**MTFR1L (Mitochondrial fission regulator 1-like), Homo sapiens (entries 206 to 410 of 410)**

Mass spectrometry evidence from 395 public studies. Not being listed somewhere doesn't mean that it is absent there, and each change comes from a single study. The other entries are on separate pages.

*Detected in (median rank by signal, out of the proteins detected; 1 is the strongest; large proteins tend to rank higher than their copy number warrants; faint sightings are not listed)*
* microglia [#4500 of 7200 (1 study)]
* LX-2 cells [#4600 of 7300 (2 studies, 4500 to 4600)]
* OCI-Ly1 cells [#4800 of 7900 (1 study)]
* MDA-MB-468 cells [#4400 of 6700 (3 studies, 3400 to 5200)]
* LS174T cells [#4200 of 6000 (1 study)]
* BJ-5ta cells [#4300 of 6400 (1 study)]
* HUVEC [#4700 of 7500 (4 studies, 2700 to 5500)]
* DAOY cells [#4600 of 7000 (1 study)]
* A-498 cells [#4700 of 7400 (1 study)]
* iPSC-derived neural cells [#5100 of 8300 (1 study)]
* pericytes [#4500 of 6500 (1 study)]
* RKO cells [#4800 of 7300 (1 study)]
* DLD-1 cells [#4900 of 7800 (2 studies, 4100 to 5800)]
* GAMG cells [#4800 of 7400 (1 study)]
* brain endothelial cells [#5200 of 8500 (1 study)]
* HAP1 cells [#4900 of 7600 (5 studies, 2400 to 5300)]
* prostate cancer organoids [#4800 of 7100 (1 study)]
* melanoma [#4900 of 7300 (1 study)]
* BT-20 cells [#5200 of 8100 (1 study)]
* Jurkat cells [#5400 of 8800 (2 studies, 5000 to 5800)]
* 1321N1 cells [#6100 of 11000 (1 study)]
* MEL202 R625G-DEG cells [#5200 of 7900 (1 study)]
* KBM-7 cells [#5100 of 7500 (1 study)]
* iPSC-derived macrophages [#5600 of 9100 (1 study)]
* HT-29 cells [#5700 of 9400 (2 studies, 5400 to 6000)]
* VCaP cells [#5000 of 7100 (1 study)]
* HEK293 Flp-In cells [#5400 of 8400 (1 study)]
* LPS141 cells [#5400 of 8200 (1 study)]
* HT-1080 cells [#5400 of 8200 (3 studies, 3300 to 5500)]
* A549 cells [#5400 of 8100 (6 studies, 4000 to 6200)]
* SK-MEL-147 cells [#5400 of 8000 (1 study)]
* NALM-6 cells [#5500 of 8100 (1 study)]
* SK-MEL-2 cells [#5500 of 8000 (1 study)]
* colorectal tumor [#6100 of 10000 (1 study)]
* LS180 cells [#6400 of 11000 (1 study)]
* SK-MEL-28 cells [#6400 of 11000 (1 study)]
* embryoid bodies [#6600 of 9500 (1 study)]

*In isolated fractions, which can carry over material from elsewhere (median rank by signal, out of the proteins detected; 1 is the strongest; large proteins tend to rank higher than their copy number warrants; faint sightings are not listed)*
* MDA-MB-231 cells, membranes [#470 of 4300 (1 study)]
* MDA-MB-231 cells, cytosol [#740 of 4200 (1 study)]
* HCT116 cells, mitochondria [#680 of 2700 (1 study)]
* SH-SY5Y cells, mitochondria [#720 of 3000 (1 study)]
* HEK293 cells, mitochondria [#1600 of 7000 (2 studies, 1200 to 1900)]
* glioblastoma cells, mitochondria-associated membranes [#2000 of 7500 (1 study)]
* angular gyrus, sarkosyl-insoluble fraction [#2200 of 7500 (1 study)]

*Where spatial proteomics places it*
* mitochondrion [NCI-H1568 cells, NCI-H1975 cells, NCI-H727 cells, Flp-In 293 cells, HEK293 cells, SGBS adipocytes, THP-1 cells, iNeurons, A549 cells]
* mitochondrial membrane [HCC827 cells, MCF7 cells, NCI-H322 cells, U251 cells]

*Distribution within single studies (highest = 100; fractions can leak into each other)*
* HCC1187 cells 100, HCC70 cells 87, BT-549 cells 80, HCC1569 cells 70, down to HCC1954 cells 47
* SK-MEL-1 cells 100, A375 cells 93, SK-MEL-3 cells 62, G-361 cells 55, down to SH-4 cells 42
* COG-LL-355h cells 100, COG-LL-394h cells 99, ALL-PO cells 71, Kasumi-9 cells 68, down to TANOUE cells 33
* TT cells 100, COR-L24 cells 47, SU.86.86 cells 11, KYSE-270 cells 11
* iPSC-derived endothelial cells 100, HUVEC 65, induced pluripotent stem cells 26
* SNU-182 cells 100, HepG2 cells 86, HuH-6 cells 80, SNU-387 cells 52, down to PLC/PRF/5 cells 5
* SNU-182 cells 100, HepG2 cells 86, Huh-6 cells 81, SNU-387 cells 52, down to PLC/PRF/5 cells 5

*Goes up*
* human 1BR3-hTERT immortalized fibroblasts | 6 Gy irradiation (48 h) vs untreated, in PBRM1 knockout cells | 1.4-fold (n=2)
* human A375 melanoma cells | vemurafenib (24 h) vs untreated | 1.8-fold (n=3)
* human pluripotent stem cell-derived cardiac organoids | directed maturation protocol vs serum-free protocol | 1.5-fold (n=4)
* human cerebral organoids derived from stem cells | day 43 vs day 0 of differentiation | 1.4-fold (n=4)
* human cerebral organoids derived from stem cells | day 120 vs day 0 of differentiation | 1.4-fold (n=4)
* cortical neurons differentiated from human induced pluripotent stem cells vs neural progenitor cells differentiated from human induced pluripotent stem cells | neurons vs neural progenitor cells | 2.2-fold (n=6)
* 10-week cortical organoids differentiated from human induced pluripotent stem cells vs human induced pluripotent stem cells (UCLiOO017-A-1 line) | cortical organoids (IDMA medium) vs undifferentiated iPSCs | quantified only in IDMA organoid (n=3)
* 10-week cortical organoids differentiated from human induced pluripotent stem cells vs human induced pluripotent stem cells (UCLiOO017-A-1 line) | cortical organoids (BrainPhys medium) vs undifferentiated iPSCs | quantified only in BrainPhys organoid (n=3)
* human neural stem cells differentiated in culture for 14 days vs human neural stem cells in culture | 14 days of differentiation (PBS) vs undifferentiated | 3-fold (n=3)
* adipocytes differentiated in culture from stromal vascular fraction cells of human subcutaneous adipose tissue | rosiglitazone vs solvent control | 12-fold (n=7)
* embryoid bodies differentiated from human H9 embryonic stem cells vs human H9 embryonic stem cells | embryoid body differentiation vs undifferentiated stem cells | 1.4-fold (n=3)
* embryoid bodies differentiated from human HS980 embryonic stem cells vs human HS980 embryonic stem cells | embryoid body differentiation vs undifferentiated stem cells | 1.3-fold (n=3)
* human HCCLM3 hepatocellular carcinoma cells | TGFB1 (10 ng/mL, 48 h) vs untreated | 1.6-fold (n=3)
* human HEK293T cells | CerS6-Flag lacking DxRSDxE motif vs full-length CerS6-Flag | 2-fold (n=4)
* human HEK293T cells | chronic heat stress 39 °C for 1 day vs 37 °C, wild type | 1.5-fold (n=3)
* human HEK293T cells | chronic heat stress 39 °C for 4 days vs 37 °C, wild type | 1.9-fold (n=3)
* human HEK293T cells | chronic heat stress 39 °C for 4 days vs 37 °C, Hsp90α knockout | 1.8-fold (n=3)
* human HEK293T cells | chronic heat stress 39 °C for 4 days vs 37 °C, Hsp90β knockout | 1.9-fold (n=3)
* proliferative early-passage human IMR90 lung fibroblasts | Inflachromene (5 days) vs untreated | 1.7-fold (n=3)
* induced hepatocytes differentiated from human iPSCs in culture vs human induced pluripotent stem cells | induced hepatocytes vs iPSCs, both control | 2.2-fold (n=5)
* human hiPSC-derived Ngn2-induced neurons vs human hiPSCs | Ngn2-induced neurons (18 days) vs hiPSCs | 7.7-fold (n=2)
* H9 human embryonic stem cells differentiating into induced neurons by NGN2 induction | day 2 vs day 0 of neuronal differentiation | 1.4-fold (n=2)
* H9 human embryonic stem cells differentiating into induced neurons by NGN2 induction | day 4 vs day 0 of neuronal differentiation | 2.2-fold (n=2)
* H9 human embryonic stem cells differentiating into induced neurons by NGN2 induction | day 6 vs day 0 of neuronal differentiation | 2.3-fold (n=2)
* H9 human embryonic stem cells differentiating into induced neurons by NGN2 induction | day 8 vs day 0 of neuronal differentiation | 2.5-fold (n=2); this study has 2 more such comparisons
* human iPSC-derived cells carrying doxycycline-inducible NGN2, cultured feeder-free | day 7 of neuronal induction vs undifferentiated iPSCs | 2.2-fold (n=3)
* human iPSC-derived cells carrying doxycycline-inducible NGN2, cultured feeder-free | day 14 of neuronal induction vs undifferentiated iPSCs | 2.3-fold (n=3)
* human iPSC-derived cardiomyocytes | day 60 vs day 5 of maturation, wild type | 7.5-fold (n=3)
* human iPSC-derived endothelial cells vs human induced pluripotent stem cells | iPSC-derived endothelial cells (day 21) vs undifferentiated iPSCs | 3.3-fold (n=3)
* human induced pluripotent stem cells differentiated into keratinocytes in culture | day 17 of differentiation vs day 0 | 1.6-fold (n=5)
* human KOLF2.1J iPSCs differentiated into neurons in culture | day 7 of neuronal differentiation vs undifferentiated iPSCs | 4.1-fold (n=5)
* human KOLF2.1J iPSCs differentiated into neurons in culture | day 10 of neuronal differentiation vs undifferentiated iPSCs | 4.3-fold (n=5)
* human KOLF2.1J iPSCs differentiated into neurons in culture | day 14 of neuronal differentiation vs undifferentiated iPSCs | 4.6-fold (n=5)
* human KOLF2.1J iPSCs differentiated into neurons in culture | day 21 of neuronal differentiation vs undifferentiated iPSCs | 5.4-fold (n=5)
* human KOLF2.1J iPSCs differentiated into neurons in culture | day 28 of neuronal differentiation vs undifferentiated iPSCs | 5.6-fold (n=5)
* human NGN3-inducible iPSC-derived neurons (NGN3m line) differentiated in culture | day 5 vs day 0 of doxycycline-induced NGN3 differentiation | quantified only in Day 5 (n=3)
* human NGN3-inducible iPSC-derived neurons (NGN3m line) differentiated in culture | day 5 vs day 3 of doxycycline-induced NGN3 differentiation | 3.7-fold (n=3)
* human Ff-I01 iPSCs differentiated into hepatocyte-like cells in 2D culture | day 7 of differentiation vs day 0 iPSCs | 1.5-fold (n=3)
* human Ff-I01 iPSCs differentiated into hepatocyte-like cells in 2D culture | day 17 of differentiation vs day 0 iPSCs | 1.8-fold (n=2)
* human K562 cells with SNORD98 gene inactivated | PMA vs untreated, in SNORD98-inactivated cells | 1.9-fold (n=4)
* human K562 cells with SNORD91A gene inactivated | PMA vs untreated, in SNORD91A-inactivated cells | 1.6-fold (n=4)
* immortalized human KM155C25 skeletal muscle satellite cells | differentiation day 1 (24 h) vs proliferating myoblasts (day -1) | 1.4-fold (n=3)
* immortalized human KM155C25 skeletal muscle satellite cells | differentiation day 2 (48 h) vs proliferating myoblasts (day -1) | 1.6-fold (n=3)
* immortalized human KM155C25 skeletal muscle satellite cells | differentiation day 3 (72 h) vs proliferating myoblasts (day -1) | 1.5-fold (n=3)
* immortalized human KM155C25 skeletal muscle satellite cells | differentiation day 4 (96 h) vs proliferating myoblasts (day -1) | 1.5-fold (n=3)
* human LUHMES cells differentiated towards neurons in culture | day 15 of differentiation vs day 0, wild type | 3.1-fold (n=3)
* human MCF-7 breast cancer cells FACS-sorted from 3D spheroids | co-culture with neural progenitor cells vs spheroids alone | 2.5-fold (n=4)
* human MCF7 breast cancer cells | tamoxifen-resistant (TAMR) vs parental, both serum-starved and unstimulated | 1.7-fold (n=3)
* human MCF7 breast cancer cells | tamoxifen-resistant (TAMR) cells with 4-hydroxytamoxifen vs parental cells in normal medium | 1.9-fold (n=3)
* human MDA-MB-231 triple-negative breast cancer cells | radioresistant vs parental (radiosensitive) | 1.7-fold (n=3)
* human MHH-ES-1 Ewing sarcoma cells with doxycycline-inducible EWSR1-FLI1 shRNA | doxycycline-induced EWSR1-FLI1 knockdown vs untreated | 2-fold (n=3)
* human MOLM-14 acute myeloid leukemia cells | 100 nM crenolanib vs DMSO control | 1.4-fold (n=3)
* human MOLM-14 acute myeloid leukemia cells | crenolanib plus HPI-1 combination vs DMSO control | 1.4-fold (n=3)
* human OCI-Ly18 diffuse large B cell lymphoma cells | DOT1L inhibitor plus EZH2 inhibitor vs DMSO | 1.9-fold (n=4)
* human ReNcell neural stem cells differentiated into neurons | day 8 vs day 0 of neuronal induction, 2D culture | 1.4-fold (n=2)
* human ReNcell neural stem cells differentiated into neurons | day 18 vs day 0 of neuronal induction, 2D culture | 1.4-fold (n=2)
* human ReNcell neural stem cells differentiated into neurons | day 18 vs day 0 of neuronal induction, 3D culture | 1.4-fold (n=2)
* human SH-SY5Y neuroblastoma cells | retinoic acid (7 days) vs vehicle | 1.7-fold (n=3)
* human SH-SY5Y neuroblastoma cells | retinoic acid in 10% FBS for 6 days vs undifferentiated | 1.7-fold (n=3)
* human SH-SY5Y neuroblastoma cells | differentiation for 10 days vs undifferentiated, wild type | 1.7-fold (n=3)
* human SK-ES-1 Ewing sarcoma cells with doxycycline-inducible EWSR1-FLI1 shRNA | doxycycline-induced EWSR1-FLI1 knockdown vs untreated | 1.6-fold (n=3)
* human SW620 colorectal adenocarcinoma cells vs human SW480 colorectal adenocarcinoma cells | SW620 vs SW480 cells | 1.3-fold (n=3)
* PMA-differentiated human THP-1 macrophages vs human THP-1 cells | PMA-differentiated M0 macrophages vs undifferentiated THP-1 monocytes | 2-fold (n=3)
* human WaGa Merkel cell carcinoma cells | TA shRNA knockdown vs no knockdown, both with doxycycline for 9 days | 1.6-fold (n=3)
* human WaGa Merkel cell carcinoma cells | TA shRNA knockdown vs wild type (10 days) | 1.7-fold (n=3)

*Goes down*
* human A375 melanoma cells | CR-1-31-B (10 nM, 36 h) vs DMSO | 1.8-fold (n=4)
* BRAF-inhibitor-resistant human A375R melanoma cells selected with PLX4032 | CR-1-31-B (10 nM, 36 h) vs DMSO | 2.1-fold (n=4)
* primary B cells isolated from human peripheral blood and cultured | EBV infection (4 days) vs uninfected | 1.5-fold (n=3)
* primary B cells isolated from human peripheral blood and cultured | EBV infection (7 days) vs uninfected | 1.6-fold (n=3)
* brain tissue from human donors | c9+FTLD-TDP vs healthy control | 2-fold (n=10)
* surgically resected breast tissue from patients with triple-negative breast cancer | triple-negative breast tumor vs matched adjacent non-tumor tissue | 1.8-fold (n=9)
* primary human coronary artery endothelial cells cultured for 7 days | 1% O2 vs 20% O2 for 7 days | quantified only in 20% O2 (n=5)
* patient-derived GNS166 glioma stem cells cultured as adherent neural stem cell cultures | 5 µM FRB44 vs untreated | 2-fold (n=4)
* patient-derived GNS166 glioma stem cells cultured as adherent neural stem cell cultures | 5 µM FRB56 vs untreated | 1.8-fold (n=4)
* human HCT116 colorectal cancer cells | BRG1 knockout after 8 months vs early time point | 1.6-fold (n=2)
* human HEK293 cells | BI03058451 (1 µM, 24 h) vs DMSO | 1.4-fold (n=3)
* human HEK293 cells | cycloheximide (100 µg/ml, 24 h) vs DMSO | 1.3-fold (n=3)
* human HEK293 cells | CC-885 (1 µM, 24 h) vs DMSO | 1.4-fold (n=3)
* human HEK293 cells | MFN2 knockout vs wild type | 1.6-fold (n=5)
* human HEK293T cells | CerS6-Flag transfection vs empty vector | 1.8-fold (n=4)
* FBXO31-knockout human HEK293T cells carrying Shield-1-inducible DD-FLAG-FBXO31 | FBXO31 D334N vs wild-type FBXO31, both induced with Shield-1 for 12 h | 2.1-fold (n=3)
* human HEK293T cells | MG132 vs DMSO in complete medium | 2.1-fold (n=4)
* human HEK293T cells | MLN4924 vs DMSO in complete medium | 1.6-fold (n=4)
* human HEK293T cells | MG132 vs DMSO in cysteine-free medium | 2.1-fold (n=4)
* human HT-1080 fibrosarcoma cells | elesclomol with CuCl2 vs vehicle (DMSO) | 1.3-fold (n=3)
* human induced pluripotent stem cells 201B7 vs human dermal fibroblasts HDF1388 in culture | iPSC 201B7 vs parental dermal fibroblasts | 2.1-fold (n=3)
* human JMSU1 bladder cancer cells | erdafitinib-resistant vs parental | 2.2-fold (n=3)
* human K562 leukemia cells | CDS2 knockout vs control sgRNA | 1.6-fold (n=4)
* human K562 chronic myeloid leukemia cells and their imatinib-resistant derivative ImR | imatinib-resistant ImR vs parental K562, both drug-free | 1.3-fold (n=4)
* human MCF7 breast cancer cells | STARD7 shRNA knockdown vs control shRNA | 1.6-fold (n=3)
* human MDA-MB-231 triple-negative breast cancer cells | TR-57 (150 nM, 48 h) vs DMSO vehicle | 1.8-fold (n=11)
* CD14+ monocytes purified from human peripheral blood and cultured 4 h in RPMI with 5% FCS | LPS (100 ng/ml, 4 h) vs unstimulated | 3.4-fold (n=5)
* human PC-3 prostate cancer cells | long-term zinc treatment vs untreated | 2-fold (n=3)
* human RPE1 cells arrested in G1 with palbociclib | palbociclib alone (enlarged) vs palbociclib plus Torin1 for 6 days | 1.7-fold (n=3)
* human RPE1 cells arrested in G1 with palbociclib | enlarged cells vs contact-inhibited cells, both in palbociclib for 6 days | 1.5-fold (n=3)
* human U251 glioblastoma cells under continuous temozolomide treatment | temozolomide for 6 days vs untreated | 1.6-fold (n=5)
* human U251 glioblastoma cells under continuous temozolomide treatment | temozolomide for 21 days vs untreated | 1.5-fold (n=5)
* human umbilical vein endothelial cells (HUVEC) cultured under flow or static conditions | laminar shear stress vs static | 1.6-fold (n=4)

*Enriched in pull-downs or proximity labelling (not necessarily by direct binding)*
* biotinylated DNA pull-downs from nuclear extracts of human glioblastoma stem cells | IQGAP3 promoter region 1 DNA pull-down vs control pull-down | 5.7-fold (n=2)
* His-PARP10 pull-downs from human HCT116 cell lysate | PARP10 pull-down vs control pull-down | quantified only in PARP10 (n=4)
* anti-FLAG pull-downs from human Flp-In T-REx HEK293 cells inducibly expressing V5-FLAG-tagged GCase or empty vector | wild-type GCase pull-down vs empty vector control | 3.4-fold (n=2)
* streptavidin pull-downs from human HEK293 cells | BirA*Flag-tLT330 pull-down vs BirA*Flag alone | 8.2-fold (n=3)
* anti-FLAG pull-downs of mitochondria from human HEK293 Flp-In T-REx cells | FLAG-TOM20 pull-down vs control pull-down | 6.1-fold (n=4)
* anti-FLAG pull-downs from mitochondria of human HEK293T Flp-In T-REx cells | GTPBP5::FLAG pull-down vs control HEK293T FLAG pull-down | quantified only in GTPBP5::FLAG bait (n=2)
* anti-HA pull-downs from FBXO31-knockout human HEK293T cells expressing HA-FBXO31(ΔF-box, D334N) vs FBXO31-knockout human HEK293T cells without HA-tagged bait, anti-HA pull-downs | HA-FBXO31(ΔF-box, D334N) pull-down vs no-bait control, untreated cells | quantified only in D334N IP (n=3)
* anti-FLAG/STREP affinity purifications from human HEK293T cells | FLAG-STREP-Elongin-C/MYC-Elongin-B pull-down vs FLAG-STREP empty vector pull-down | quantified only in Elongin-C bait (n=3)
* anti-FLAG pull-downs from mitochondria of human HEK293T cells | TOMM22-FLAG pull-down vs empty vector pull-down | 3.3-fold (n=4)
* anti-FLAG pull-downs from mitochondria of human HEK293T cells | TOMM22-FLAG pull-down vs empty vector pull-down, both after tBu-PhoX crosslinking | quantified only in TOMM22-FLAG crosslinked (n=5)
* anti-His pull-downs from human HEK293T Flp-In T-REx cells after DSP cross-linking and digitonin lysis | AFG3L2-His pull-down vs cells without His-tagged bait | 3.9-fold (n=4)
* anti-His pull-downs from human HEK293T Flp-In T-REx cells after DSP cross-linking and digitonin lysis | AFG3L2 E408Q-His pull-down vs cells without His-tagged bait | 3.9-fold (n=4)
* streptavidin pull-downs with biotinylated monobodies from human K562 cell lysate | AS25 monobody pull-down vs HA4 Y87A control monobody pull-down | 2.4-fold (n=3)
* streptavidin pull-downs from human cells with doxycycline-induced NRAS Q61R expression after 14 days of senescence induction | 673A-MA probe pull-down vs DMSO no-probe control | quantified only in 673A-MA probe (n=4)
* APEX2 proximity-labelling streptavidin pull-downs from human U2OS Flp-In T-REx cells expressing mitochondria-anchored FRB-FIS1 | APEX2-ULK1-K46I vs APEX2 alone, both tethered to mitochondria | 3.1-fold (n=3)

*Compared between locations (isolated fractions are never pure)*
* Homo sapiens CD4+ T cells | membrane/organelle fraction vs cytosol, resting cells | 3.7-fold higher (n=3)
* Homo sapiens | cultured fibroblasts vs cultured keratinocytes | 3.7-fold higher (n=5)
* Homo sapiens | HepG2 cells vs PH5CH hepatocytes | 3.7-fold higher (n=3)
* Homo sapiens | HLE cells vs PH5CH hepatocytes | 2.1-fold higher (n=3)
* Homo sapiens | HUVECs vs iPSCs | 2.2-fold higher (n=3)
* Homo sapiens | hSYN1::dTomato+ neurons vs SOX2::EGFP+ progenitors at day 40 | 1.4-fold higher (n=3)
* Homo sapiens | hSYN1::dTomato+ neurons vs SOX2::EGFP+ progenitors at day 60 | 1.7-fold higher (n=3)
* Homo sapiens | hSYN1::dTomato+ neurons vs SOX2::EGFP+ progenitors at day 90 | 1.5-fold higher (n=3)
* Homo sapiens | islets vs exocrine tissue, non-pregnant | 1.9-fold higher (n=6)

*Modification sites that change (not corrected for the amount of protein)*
* S103 phosphorylation (Q9H019): human 59M ovarian cancer cells | CT45 siRNA vs control siRNA, untreated | 1.6-fold lower (n=4)
* S103 phosphorylation (Q9H019): human 59M ovarian cancer cells | CT45 siRNA vs control siRNA, carboplatin | 1.7-fold lower (n=4)
* S103 phosphorylation (Q9H019): human NCI-H358 lung cancer cells | MRTX1257 (72 h) vs DMSO | 1.7-fold higher (n=4)
* S103 phosphorylation (Q9H019): human foreskin fibroblast HFF-1 cells | monkeypox virus infection (24 h) vs mock | 2.1-fold lower (n=5)
* S103 phosphorylation (Q9H019): human pancreatic ductal adenocarcinoma cells | copanlisib plus subasumstat (24 h) vs vehicle control (24 h) | 1.9-fold higher (n=3)
* S103 phosphorylation (Q9H019): human retinal pigment epithelial cells | USP7 inhibitor (2 h) vs untreated | 1.9-fold lower (n=3)
* S103 phosphorylation (Q9H019): human retinal pigment epithelial cells | USP7 inhibitor (4 h) vs untreated | 2-fold lower (n=2)
* S103 phosphorylation (Q9H019): human RPE-1 retinal pigment epithelial cells | kinase-dead DYRK1A(K188R)-SFB vs wild-type DYRK1A-SFB overexpression | 1.5-fold lower (n=4)
* S103 phosphorylation (Q9H019): differentiated human SGBS adipocytes at day 12 | 2 µM rosiglitazone vs solvent control | 2.5-fold higher (n=4)
* S103 phosphorylation (Q9H019): human pluripotent stem cells differentiating into cerebral organoids | 4 days vs 0 min of differentiation | 1.4-fold higher (n=4)
* S103 phosphorylation (Q9H019): human pluripotent stem cells differentiating into cerebral organoids | 8 days vs 0 min of differentiation | 1.5-fold higher (n=4)
* S103 phosphorylation (Q9H019): human U251 glioblastoma cells carrying doxycycline-inducible shRNA | DYRK1A knockdown (doxycycline 72 h) vs same cells without doxycycline | 1.5-fold lower (n=4)
* S110 phosphorylation (Q9H019): human iPSC-derived alveolar epithelial type 2 cells carrying doxycycline-inducible KRAS G12D | doxycycline-induced KRAS G12D vs vehicle | 1.4-fold lower (n=4)
* S234 phosphorylation (Q9H019): human pancreatic ductal adenocarcinoma cells | copanlisib plus subasumstat (24 h) vs vehicle control (24 h) | 1.7-fold higher (n=3)
* S238 phosphorylation (Q9H019): human H1975 lung adenocarcinoma cells | osimertinib-resistant AZR3 vs sensitive parental, both treated with 50 nM osimertinib for 1 h | 2-fold higher (n=3)
* S238 phosphorylation (Q9H019): human NCI-H358 lung cancer cells | MRTX1257 (24 h) vs DMSO | 1.4-fold higher (n=4)
* S238 phosphorylation (Q9H019): human NCI-H358 lung cancer cells | MRTX1257 (72 h) vs DMSO | 1.7-fold higher (n=4)
* S238 phosphorylation (Q9H019): human MDA-MB-231 breast cancer cells | 500 nM HSND80 (24 h) vs DMSO | 2.1-fold higher (n=4)
* S238 phosphorylation (Q9H019): human MIA PaCa-2 pancreatic cancer cells | MRTX1257 (24 h) vs DMSO | 1.5-fold higher (n=4)
* S238 phosphorylation (Q9H019): human retinal pigment epithelial cells | USP7 inhibitor (2 h) vs untreated | 3.8-fold lower (n=3)
* S238 phosphorylation (Q9H019): human retinal pigment epithelial cells | USP7 inhibitor (4 h) vs untreated | 4.3-fold lower (n=2)
* S238 phosphorylation (Q9H019): human RPE1 epithelial cells | DYRK1B-SFB overexpression (doxycycline, 36 h) vs DYRK1B control line | 1.9-fold lower (n=2)
* S238 phosphorylation (Q9H019): human RPE-1 retinal pigment epithelial cells | kinase-dead DYRK1A(K188R)-SFB vs wild-type DYRK1A-SFB overexpression | 1.3-fold lower (n=4)
* S238 phosphorylation (Q9H019): human pluripotent stem cells differentiating into cerebral organoids | 4 days vs 0 min of differentiation | 1.5-fold higher (n=4)
* S238 phosphorylation (Q9H019): human pluripotent stem cells differentiating into cerebral organoids | 8 days vs 0 min of differentiation | 1.4-fold higher (n=4)
* S261 phosphorylation (Q9H019): human OVCAR5 ovarian cancer cells | cisplatin for 24 h vs untreated, V5 control cells | quantified only in V5 untreated (n=4)
* S261 phosphorylation (Q9H019): human OVCAR5 ovarian cancer cells | cisplatin for 24 h vs untreated, V5-CT45 cells | quantified only in CT45 untreated (n=4)
* S41 phosphorylation (Q9H019): human cardiac myocytes (HCM) in culture | 10% serum (10 min) vs untreated | 2.7-fold lower (n=4)
* S41 phosphorylation (Q9H019): human MIA PaCa-2 pancreatic cancer cells | MRTX1257 (24 h) vs DMSO | 2-fold higher (n=4)
* S41 phosphorylation (Q9H019): human SU-DHL-4 cells | additional 10% serum (10 min) vs untreated | 1.5-fold higher (n=4)